**Rattus norvegicus Bloc1s1 (Biogenesis of lysosome-related organelles complex 1 subunit 1) [D3ZKU7]**

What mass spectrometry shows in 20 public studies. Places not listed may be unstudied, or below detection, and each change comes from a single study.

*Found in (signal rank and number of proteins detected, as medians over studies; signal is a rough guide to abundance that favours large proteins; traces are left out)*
  PC12 cells: no. 1500 of 3900 (1 study)
  kidney tubules: no. 2000 of 5900 (1 study)
  neurointermediate lobe of pituitary: no. 2700 of 7800 (1 study)
  testis: no. 2000 of 2900 (1 study)
  kidney: no. 3300 of 7600 (2 studies, 2500 to 4100)
  cardiomyocytes: no. 2500 of 4000 (1 study)
  spinal cord: no. 3200 of 6200 (3 studies, 2000 to 4200)
  atrial cardiomyocytes: no. 2800 of 4400 (1 study)
  cerebral cortex: no. 2700 of 3900 (1 study)
  glomerulus: no. 3500 of 6200 (1 study)
  heart: no. 3900 of 6500 (2 studies, 3300 to 4500)
  hippocampus: no. 4500 of 8500 (2 studies, 4300 to 4600)
  NR8383 cells: no. 3800 of 6000 (1 study)
  bone marrow mesenchymal stromal cells: no. 4200 of 7300 (1 study)
  frontal cortex: no. 4200 of 6700 (1 study)
  INS-1E cells: no. 5500 of 10000 (1 study)

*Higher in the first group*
  7-day myotubes vs undifferentiated myoblasts, in membrane-enriched fraction of rat L6 myoblast cell line differentiated into myotubes: 1.4× (n=3)

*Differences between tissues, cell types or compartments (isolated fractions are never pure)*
  membrane fraction vs total lysate, in Rattus norvegicus INS-1E cells: 1.6× lower (n=3)